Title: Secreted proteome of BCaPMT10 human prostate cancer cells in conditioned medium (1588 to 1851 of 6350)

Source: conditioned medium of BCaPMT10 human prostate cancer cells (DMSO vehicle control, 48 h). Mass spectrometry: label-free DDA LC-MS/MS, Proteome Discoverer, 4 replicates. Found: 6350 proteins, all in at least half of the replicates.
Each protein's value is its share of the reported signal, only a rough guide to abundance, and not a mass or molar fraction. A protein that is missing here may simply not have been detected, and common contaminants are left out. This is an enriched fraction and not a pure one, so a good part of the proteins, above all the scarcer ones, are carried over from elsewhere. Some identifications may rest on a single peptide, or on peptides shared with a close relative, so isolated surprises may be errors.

Plexin-A1 (PLXNA1): 59 ppm; Adenylate kinase isoenzyme 1 (AK1): 59 ppm; Peptidyl-glycine alpha-amidating monooxygenase (PAM): 59 ppm; Talin-2 (TLN2): 59 ppm; Schlafen family member 5 (SLFN5): 58 ppm; Vesicle-fusing ATPase (NSF): 58 ppm; Catalase (CAT): 58 ppm; Kanadaptin (SLC4A1AP): 58 ppm; Cytochrome b-c1 complex subunit 6, mitochondrial (UQCRH): 58 ppm; Anamorsin (CIAPIN1): 58 ppm; Paraspeckle component 1 (PSPC1): 58 ppm; Pyruvate dehydrogenase E1 component subunit beta, mitochondrial (PDHB): 58 ppm.
N-alpha-acetyltransferase 15, NatA auxiliary subunit (NAA15): 58 ppm; Actin-like protein 6A (ACTL6A): 58 ppm; Aminoacyl tRNA synthase complex-interacting multifunctional protein 2 (AIMP2): 58 ppm; Thyroid receptor-interacting protein 11 (TRIP11): 58 ppm; SAP domain-containing ribonucleoprotein (SARNP): 57 ppm; Histone deacetylase 1 (HDAC1): 57 ppm; E3 ubiquitin-protein ligase CBL-B (CBLB): 57 ppm; UTP--glucose-1-phosphate uridylyltransferase (UGP2): 57 ppm; Acyl-coenzyme A thioesterase 9, mitochondrial (ACOT9): 57 ppm; Stomatin-like protein 2, mitochondrial (STOML2): 57 ppm; Microtubule-associated tumor suppressor 1 (MTUS1): 57 ppm; Protein-lysine 6-oxidase (LOX): 57 ppm.
Pyruvate dehydrogenase phosphatase regulatory subunit, mitochondrial (PDPR): 57 ppm; Peptidyl-prolyl cis-trans isomerase FKBP1A (FKBP1A): 57 ppm; Deoxyribonuclease TATDN1 (TATDN1): 57 ppm; Progranulin (GRN): 57 ppm; Jupiter microtubule associated homolog 2 (JPT2): 56 ppm; Alpha-1D adrenergic receptor (ADRA1D): 56 ppm; Lysophosphatidylcholine acyltransferase 2 (LPCAT2): 56 ppm; Serine/threonine-protein kinase PAK 1 (PAK1): 56 ppm; Splicing factor 3B subunit 6 (SF3B6): 56 ppm; Cullin-5 (CUL5): 56 ppm; Phospholipid-transporting ATPase VB (ATP10B): 56 ppm; NHP2-like protein 1 (SNU13): 56 ppm.
Acyl-protein thioesterase 1 (LYPLA1): 56 ppm; DNA-directed RNA polymerase II subunit RPB2 (POLR2B): 56 ppm; Ribosomal RNA small subunit methyltransferase NEP1 (EMG1): 56 ppm; Syntaxin-binding protein 3 (STXBP3): 56 ppm; CDKN2A-interacting protein (CDKN2AIP): 56 ppm; Large ribosomal subunit protein bL19m (MRPL19): 56 ppm; Golgi integral membrane protein 4 (GOLIM4): 56 ppm; Stomatin-like protein 3 (STOML3): 56 ppm; Ubiquitin-conjugating enzyme E2 L5 (UBE2L5): 55 ppm; Protein RRP5 homolog (PDCD11): 55 ppm; Porimin (TMEM123): 55 ppm; Neutral cholesterol ester hydrolase 1 (NCEH1): 55 ppm.
Casein kinase I isoform alpha (CSNK1A1): 55 ppm; Disintegrin and metalloproteinase domain-containing protein 15 (ADAM15): 55 ppm; Mitogen-activated protein kinase kinase kinase 11 (MAP3K11): 55 ppm; Kinesin-like protein KIF1B (KIF1B): 55 ppm; Cell growth-regulating nucleolar protein (LYAR): 55 ppm; Prefoldin subunit 2 (PFDN2): 55 ppm; Phosphomannomutase 2 (PMM2): 55 ppm; Apoptotic chromatin condensation inducer in the nucleus (ACIN1): 55 ppm; NADH dehydrogenase [ubiquinone] 1 beta subcomplex subunit 9 (NDUFB9): 55 ppm; C-terminal-binding protein 2 (CTBP2): 55 ppm; Mitochondrial import receptor subunit TOM34 (TOMM34): 55 ppm; Sodium/potassium-transporting ATPase subunit alpha-2 (ATP1A2): 55 ppm.
Casein kinase II subunit alpha 3 (CSNK2A3): 55 ppm; Cleavage and polyadenylation specificity factor subunit 1 (CPSF1): 55 ppm; Guanine nucleotide-binding protein G(I)/G(S)/G(O) subunit gamma-5 (GNG5): 55 ppm; Protein THEM6 (THEM6): 55 ppm; Ganglioside GM2 activator (GM2A): 55 ppm; Transducin beta-like protein 3 (TBL3): 54 ppm; Programmed cell death protein 6 (PDCD6): 54 ppm; Vacuolar protein sorting-associated protein 18 homolog (VPS18): 54 ppm; Cysteine and glycine-rich protein 1 (CSRP1): 54 ppm; Putative ribosomal protein eL43-like (RPL37AP8): 54 ppm; Endogenous retroviral envelope protein HEMO (ERVMER34-1): 54 ppm; Guanine nucleotide-binding protein G(i) subunit alpha-2 (GNAI2): 54 ppm.
MORC family CW-type zinc finger protein 3 (MORC3): 54 ppm; Drebrin (DBN1): 54 ppm; 3-hydroxyisobutyrate dehydrogenase, mitochondrial (HIBADH): 54 ppm; Dehydrogenase/reductase SDR family member 7B (DHRS7B): 54 ppm; D-dopachrome decarboxylase-like protein (DDTL): 54 ppm; Small ribosomal subunit protein mS26 (MRPS26): 54 ppm; dCTP pyrophosphatase 1 (DCTPP1): 53 ppm; Endophilin-A2 (SH3GL1): 53 ppm; Transmembrane protein 43 (TMEM43): 53 ppm; Caspase-3 (CASP3): 53 ppm; Zinc finger RNA-binding protein (ZFR): 53 ppm; Cytochrome c oxidase subunit 6B1 (COX6B1): 53 ppm.
Cystatin-S (CST4): 53 ppm; Torsin-1A-interacting protein 1 (TOR1AIP1): 53 ppm; Catechol O-methyltransferase (COMT): 53 ppm; Nuclear pore complex protein Nup133 (NUP133): 53 ppm; ATP-dependent RNA helicase DDX42 (DDX42): 53 ppm; Protein SEC13 homolog (SEC13): 53 ppm; Glycerol-3-phosphate phosphatase (PGP): 53 ppm; THO complex subunit 3 (THOC3): 53 ppm; Golgi membrane protein 1 (GOLM1): 52 ppm; KH domain-containing, RNA-binding, signal transduction-associated protein 2 (KHDRBS2): 52 ppm; ATP-binding cassette sub-family C member 2 (ABCC2): 52 ppm; Putative uncharacterized protein ANP32CP (ANP32CP): 52 ppm.
Leucyl-cystinyl aminopeptidase (LNPEP): 52 ppm; V-type proton ATPase subunit B, brain isoform (ATP6V1B2): 52 ppm; Cytochrome b-c1 complex subunit Rieske, mitochondrial (UQCRFS1): 52 ppm; Cytochrome c1, heme protein, mitochondrial (CYC1): 52 ppm; Small nuclear ribonucleoprotein E (SNRPE): 52 ppm; Importin subunit alpha-3 (KPNA4): 52 ppm; Sulfhydryl oxidase 2 (QSOX2): 52 ppm; Iron-sulfur cluster assembly enzyme ISCU (ISCU): 52 ppm; Glucosamine-6-phosphate deaminase 1 (GNPDA1): 52 ppm; NADH-ubiquinone oxidoreductase 75 kDa subunit, mitochondrial (NDUFS1): 52 ppm; DCN1-like protein 5 (DCUN1D5): 52 ppm; U1 small nuclear ribonucleoprotein C (SNRPC): 52 ppm.
Lysine-specific demethylase 6A (KDM6A): 52 ppm; CCR4-NOT transcription complex subunit 1 (CNOT1): 52 ppm; Ribosome biogenesis protein BRX1 homolog (BRIX1): 51 ppm; Thioredoxin-like protein 1 (TXNL1): 51 ppm; Glutathione peroxidase 1 (GPX1): 51 ppm; Testis-expressed protein 10 (TEX10): 51 ppm; Aldo-keto reductase family 1 member C1 (AKR1C1): 51 ppm; Pre-mRNA-splicing factor RBM22 (RBM22): 51 ppm; DnaJ homolog subfamily C member 9 (DNAJC9): 51 ppm; Dipeptidyl peptidase 4 (DPP4): 51 ppm; Heterogeneous nuclear ribonucleoprotein U-like protein 1 (HNRNPUL1): 51 ppm; 26S proteasome non-ATPase regulatory subunit 6 (PSMD6): 51 ppm.
Protein LSM14 homolog A (LSM14A): 51 ppm; Cytochrome c oxidase assembly factor 4 homolog, mitochondrial (COA4): 51 ppm; BAG family molecular chaperone regulator 3 (BAG3): 51 ppm; Histone deacetylase complex subunit SAP18 (SAP18): 51 ppm; Acidic leucine-rich nuclear phosphoprotein 32 family member D (ANP32D): 51 ppm; Zinc finger protein ZPR1 (ZPR1): 51 ppm; ATP-binding cassette sub-family A member 13 (ABCA13): 51 ppm; MICOS complex subunit MIC19 (CHCHD3): 51 ppm; Endophilin-B1 (SH3GLB1): 51 ppm; U4/U6 small nuclear ribonucleoprotein Prp4 (PRPF4): 51 ppm; Nuclear receptor coactivator 5 (NCOA5): 51 ppm; PEST proteolytic signal-containing nuclear protein (PCNP): 50 ppm.
Asparagine synthetase [glutamine-hydrolyzing] (ASNS): 50 ppm; Peptidyl-prolyl cis-trans isomerase NIMA-interacting 4 (PIN4): 50 ppm; Endoribonuclease LACTB2 (LACTB2): 50 ppm; Pre-mRNA-splicing factor ATP-dependent RNA helicase DHX16 (DHX16): 50 ppm; Casein kinase II subunit alpha' (CSNK2A2): 50 ppm; SUMO-activating enzyme subunit 1 (SAE1): 50 ppm; Unconventional myosin-Id (MYO1D): 50 ppm; Erlin-2 (ERLIN2): 50 ppm; ATP-dependent RNA helicase DDX50 (DDX50): 50 ppm; Polypeptide N-acetylgalactosaminyltransferase 6 (GALNT6): 50 ppm; Hydroxyacyl-coenzyme A dehydrogenase, mitochondrial (HADH): 50 ppm; Torsin-1B (TOR1B): 50 ppm.
Small ribosomal subunit protein mS39 (PTCD3): 50 ppm; Density-regulated protein (DENR): 49 ppm; Pancreatic lipase-related protein 3 (PNLIPRP3): 49 ppm; Ryanodine receptor 1 (RYR1): 49 ppm; Glutaminase kidney isoform, mitochondrial (GLS): 49 ppm; ATP-dependent zinc metalloprotease YME1L1 (YME1L1): 49 ppm; Vacuolar protein sorting-associated protein 29 (VPS29): 49 ppm; Histone H2B type 3-B (H2BC26): 49 ppm; B-cell receptor CD22 (CD22): 49 ppm; Sortilin (SORT1): 49 ppm; E3 ubiquitin-protein ligase UBR3 (UBR3): 49 ppm; Prefoldin subunit 1 (PFDN1): 49 ppm.
Methionine aminopeptidase 2 (METAP2): 49 ppm; Chondroitin sulfate synthase 2 (CHPF): 49 ppm; Ras-related protein Rab-28 (RAB28): 49 ppm; AH receptor-interacting protein (AIP): 49 ppm; Histone-binding protein RBBP7 (RBBP7): 49 ppm; Cytochrome c oxidase assembly factor 7 (COA7): 49 ppm; Cytoplasmic dynein 1 intermediate chain 2 (DYNC1I2): 49 ppm; Forkhead box protein K1 (FOXK1): 49 ppm; NADH dehydrogenase [ubiquinone] iron-sulfur protein 3, mitochondrial (NDUFS3): 49 ppm; Di-N-acetylchitobiase (CTBS): 49 ppm; Zinc finger protein 121 (ZNF121): 49 ppm; Metal cation symporter ZIP14 (SLC39A14): 48 ppm.
Inositol 1,4,5-triphosphate receptor associated 1 (IRAG1): 48 ppm; Semaphorin-3A (SEMA3A): 48 ppm; Ataxin-2-like protein (ATXN2L): 48 ppm; Dynactin subunit 3 (DCTN3): 48 ppm; Small ribosomal subunit protein uS9m (MRPS9): 48 ppm; Cytochrome c oxidase subunit 2 (MT-CO2): 48 ppm; Uncharacterized protein KIAA1755 (KIAA1755): 48 ppm; N-acetyltransferase ESCO2 (ESCO2): 48 ppm; Periodic tryptophan protein 1 homolog (PWP1): 48 ppm; Small glutamine-rich tetratricopeptide repeat-containing protein alpha (SGTA): 48 ppm; Septin-11 (SEPTIN11): 48 ppm; RNA-binding protein 39 (RBM39): 48 ppm.
Immortalization up-regulated protein (IMUP): 48 ppm; Leukocyte elastase inhibitor (SERPINB1): 48 ppm; Putative translationally-controlled tumor protein-like protein TPT1P8 (TPT1P8): 48 ppm; Sodium/potassium-transporting ATPase subunit beta-1 (ATP1B1): 48 ppm; Thymidine kinase, cytosolic (TK1): 48 ppm; Deoxycytidylate deaminase (DCTD): 48 ppm; Zinc finger protein 658 (ZNF658): 48 ppm; General transcription factor II-I (GTF2I): 48 ppm; ADP-ribosylation factor-like protein 8B (ARL8B): 47 ppm; Calcium-regulated heat-stable protein 1 (CARHSP1): 47 ppm; Glutamine amidotransferase-like class 1 domain-containing protein 3, mitochondrial (GATD3): 47 ppm; Apoptosis inhibitor 5 (API5): 47 ppm.
Disintegrin and metalloproteinase domain-containing protein 17 (ADAM17): 47 ppm; Intersectin-1 (ITSN1): 47 ppm; Lymphocyte function-associated antigen 3 (CD58): 47 ppm; Heparan-sulfate 6-O-sulfotransferase 2 (HS6ST2): 47 ppm; Synaptic vesicle membrane protein VAT-1 homolog (VAT1): 47 ppm; Signal recognition particle receptor subunit alpha (SRPRA): 47 ppm; Histone H2A type 1-D (H2AC7): 47 ppm; 26S proteasome non-ATPase regulatory subunit 5 (PSMD5): 47 ppm; Eukaryotic translation initiation factor 3 subunit M (EIF3M): 47 ppm; E3 ubiquitin-protein ligase RNF213 (RNF213): 47 ppm; Heme-binding protein 1 (HEBP1): 47 ppm; Protein phosphatase methylesterase 1 (PPME1): 47 ppm.
Twinfilin-1 (TWF1): 47 ppm; Large ribosomal subunit protein bL12m (MRPL12): 47 ppm; Syntaxin-4 (STX4): 47 ppm; Ubiquitin thioesterase OTUB2 (OTUB2): 47 ppm; Protein lin-7 homolog B (LIN7B): 47 ppm; Protein ELYS (AHCTF1): 46 ppm; Contactin-1 (CNTN1): 46 ppm; ATP-dependent DNA helicase Q5 (RECQL5): 46 ppm; 2-oxoglutarate dehydrogenase complex component E1 (OGDH): 46 ppm; Transcription factor IIIB 90 kDa subunit (BRF1): 46 ppm; Eukaryotic translation initiation factor 5B (EIF5B): 46 ppm; NADP-dependent malic enzyme (ME1): 46 ppm.
Probable helicase senataxin (SETX): 46 ppm; Ankyrin repeat domain-containing protein 50 (ANKRD50): 46 ppm; Collagen alpha-1(VII) chain (COL7A1): 46 ppm; Pro-neuregulin-1, membrane-bound isoform (NRG1): 46 ppm; Alpha-mannosidase 2C1 (MAN2C1): 46 ppm; 26S proteasome non-ATPase regulatory subunit 9 (PSMD9): 46 ppm; Platelet-activating factor acetylhydrolase IB subunit beta (PAFAH1B1): 46 ppm; Activity-dependent neuroprotector homeobox protein (ADNP): 46 ppm; Calsyntenin-3 (CLSTN3): 46 ppm; Polymerase delta-interacting protein 2 (POLDIP2): 46 ppm; 26S proteasome non-ATPase regulatory subunit 10 (PSMD10): 46 ppm; EMILIN-2 (EMILIN2): 46 ppm.
Cholinesterase (BCHE): 46 ppm; Ras GTPase-activating-like protein IQGAP2 (IQGAP2): 46 ppm; Kynurenine/alpha-aminoadipate aminotransferase, mitochondrial (AADAT): 46 ppm; Developmental pluripotency-associated protein 2 (DPPA2): 46 ppm; Prostaglandin reductase 1 (PTGR1): 45 ppm; Pituitary tumor-transforming gene 1 protein-interacting protein (PTTG1IP): 45 ppm; Electrogenic aspartate/glutamate antiporter SLC25A12, mitochondrial (SLC25A12): 45 ppm; Intersectin-2 (ITSN2): 45 ppm; Protein Dr1 (DR1): 45 ppm; Transcription factor 20 (TCF20): 45 ppm; Cell division cycle and apoptosis regulator protein 1 (CCAR1): 45 ppm; Mitochondrial mRNA pseudouridine synthase RPUSD3 (RPUSD3): 45 ppm.
Putative cytochrome b-c1 complex subunit Rieske-like protein 1 (UQCRFS1P1): 45 ppm; Zinc finger CCCH-type antiviral protein 1 (ZC3HAV1): 45 ppm; Polypeptide N-acetylgalactosaminyltransferase 18 (GALNT18): 45 ppm; Mitochondrial-processing peptidase subunit alpha (PMPCA): 45 ppm; V-type proton ATPase subunit G 1 (ATP6V1G1): 45 ppm; PC4 and SFRS1-interacting protein (PSIP1): 45 ppm; Cadherin-8 (CDH8): 45 ppm; PRELI domain containing protein 3B (PRELID3B): 45 ppm; Coatomer subunit zeta-1 (COPZ1): 45 ppm; G-rich sequence factor 1 (GRSF1): 45 ppm; Cytosolic Fe-S cluster assembly factor NUBP2 (NUBP2): 45 ppm; Zinc finger protein 324B (ZNF324B): 45 ppm.
Mannosyl-oligosaccharide glucosidase (MOGS): 45 ppm; Serine/threonine-protein phosphatase 2A regulatory subunit B'' subunit alpha (PPP2R3A): 45 ppm; Complement C3 (C3): 45 ppm; Kit ligand (KITLG): 44 ppm; Rho-related GTP-binding protein RhoQ (RHOQ): 44 ppm; Cytosolic acyl coenzyme A thioester hydrolase (ACOT7): 44 ppm; Zinc finger protein basonuclin-2 (BNC2): 44 ppm; U2 small nuclear ribonucleoprotein A' (SNRPA1): 44 ppm; MARCKS-related protein (MARCKSL1): 44 ppm; U4/U6.U5 tri-snRNP-associated protein 1 (SART1): 44 ppm; ADP-ribosylation factor GTPase-activating protein 2 (ARFGAP2): 44 ppm; Vesicle-trafficking protein SEC22b (SEC22B): 44 ppm.